# Pkp4, Plakophilin 4 in Rattus norvegicus

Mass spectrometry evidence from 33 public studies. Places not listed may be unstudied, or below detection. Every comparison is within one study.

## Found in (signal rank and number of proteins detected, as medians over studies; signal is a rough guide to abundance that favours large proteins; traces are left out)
- neocortex; rank 470 of 3300 (1 study)
- colon; rank 420 of 1800 (1 study)
- cerebellum molecular layer; rank 880 of 5100 (1 study)
- cerebellar white matter; rank 980 of 4900 (1 study)
- nucleus accumbens; rank 1300 of 5900 (2 studies, 1200 to 1400)
- hippocampus; rank 1300 of 4600 (8 studies, middle half 740 to 1500)
- ependymal cells; rank 700 of 1100 (1 study)
- brain; rank 1700 of 5700 (2 studies, 1300 to 2100)
- medial amygdala; rank 1600 of 4500 (1 study)
- frontal cortex; rank 2000 of 5800 (2 studies, 1300 to 2700)
- spinal cord; rank 2200 of 6700 (2 studies)
- neurointermediate lobe of pituitary; rank 2500 of 7400 (2 studies, 2300 to 2700)
- primitive heart tube; rank 2600 of 7100 (1 study)
- heart; rank 2400 of 5500 (2 studies, 1900 to 2900)
- heart primordium; rank 2800 of 7200 (1 study)
- heart left ventricle; rank 1900 of 3400 (1 study)
- medial prefrontal cortex; rank 2300 of 4500 (1 study)
- cerebral cortex; rank 2200 of 3900 (1 study)
- glomerulus; rank 2900 of 6200 (1 study)
- cortical neurons; rank 2700 of 4700 (1 study)
- kidney tubules; rank 3200 of 5900 (1 study)
- cardiomyocytes; rank 3100 of 5500 (1 study)
- right atrium; rank 3200 of 5700 (1 study)
- kidney; rank 3500 of 6500 (2 studies, 3200 to 3800)
- left atrium; rank 3400 of 5600 (1 study)

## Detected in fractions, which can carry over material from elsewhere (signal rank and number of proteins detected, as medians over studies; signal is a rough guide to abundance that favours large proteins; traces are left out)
- frontal cortex, synaptosomes; rank 960 of 6700 (1 study)
- INS-1E cells, nucleus; rank 2800 of 9300 (1 study)

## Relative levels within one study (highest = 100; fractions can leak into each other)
- right atrium 100, left atrium 79, right ventricle 35, left ventricle 22
- fractions of INS-1E cells: nucleus 100, whole 8, membranes 5

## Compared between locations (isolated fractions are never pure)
- Rattus norvegicus INS-1E cells; nucleus vs total lysate: 11x higher (n=3)
- heart tissue of rats; left atrium vs left ventricle: 3.4x higher (n=3)
- heart tissue of rats; right atrium vs right ventricle: 2.6x higher (n=3)

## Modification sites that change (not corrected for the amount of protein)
- S220 phosphorylation (F1M2K6): differentiated rat L6 myotubes; DNP vs untreated: 3.1x lower (n=4)
- S326 phosphorylation (F1M2K6): differentiated rat L6 myotubes; hyperosmotic stress vs untreated: 1.7x higher (n=3)